== Styk1 (Tyrosine-protein kinase STYK1) in Mus musculus [Q6J9G1] ==

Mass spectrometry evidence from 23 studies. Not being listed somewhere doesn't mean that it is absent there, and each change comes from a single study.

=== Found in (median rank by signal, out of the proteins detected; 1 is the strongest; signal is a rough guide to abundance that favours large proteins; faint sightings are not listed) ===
- intestinal epithelial cells [#2300 of 7300 (1 study)]
- full-grown oocytes [#1900 of 4200 (1 study)]
- small intestine epithelium [#2400 of 4900 (1 study)]
- gastric epithelial cells [#2600 of 4400 (1 study)]
- colon epithelium (Mus musculus with Citrobacter rodentium) [#3100 of 6300 (1 study)]
- colon epithelial cells [#3800 of 6200 (2 studies, 3000 to 4600)]
- mini-oocytes [#3900 of 6000 (1 study)]
- small intestine [#4200 of 6900 (1 study)]
- MIN6 cells [#4700 of 8300 (1 study)]
- intestine [#4900 of 8000 (1 study)]
- jejunum [#5100 of 7600 (2 studies, 3400 to 6800)]
- Hepa 1-6 cells [#5100 of 7800 (1 study)]
- ML-1 cells [#4900 of 7100 (1 study)]
- colon [#6000 of 8800 (3 studies, 3000 to 6100)]

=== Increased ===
- SGC-0946 vs DMSO — mouse CD8 T cells activated and expanded in culture for 8 days — 3.9-fold (n=4)
- 50 nM rapamycin (40 h) vs DMSO in Ctu1 knockout cells — mouse EPP2 pancreatic cancer cells with doxycycline-induced Cas9 — 4.1-fold (n=5)
- hepatocyte-specific Atg7 knockout vs control — cytoplasmic fraction of livers from 3-month-old C57BL/6 mice — 4.7-fold
- tirapazamine-resistant subline (kept in 5 µM tirapazamine) vs parental line — mouse MH22a hepatoma cells — 2.4-fold (n=3)
- morula vs 8-cell embryo — mouse oocytes and preimplantation embryos — 4-fold (n=3)

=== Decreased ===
- 200 nM halofuginone (5 h) vs untreated, in eIF2α A/A cells — mouse embryonic fibroblasts with non-phosphorylatable eIF2α (S51A, A/A) — 1.5-fold (n=2)
- p62 S351A knock-in vs p62 wild type, both with hepatocyte Atg7 knockout — cytoplasmic fraction of livers from 3-month-old C57BL/6 mice — 4.9-fold
- p62 T352A knock-in vs p62 wild type, both with hepatocyte Atg7 knockout — cytoplasmic fraction of livers from 3-month-old C57BL/6 mice — 5.8-fold
- 4F mini-oocytes (day 21) vs in vivo fully grown oocytes — oocyte-like cells (mini-oocytes) induced in culture from mouse embryonic stem cells vs fully grown oocytes collected from ovaries of mice — 4.8-fold (n=3)
- 8F mini-oocytes (day 21) vs in vivo fully grown oocytes — oocyte-like cells (mini-oocytes) induced in culture from mouse embryonic stem cells vs fully grown oocytes collected from ovaries of mice — 6.5-fold (n=3)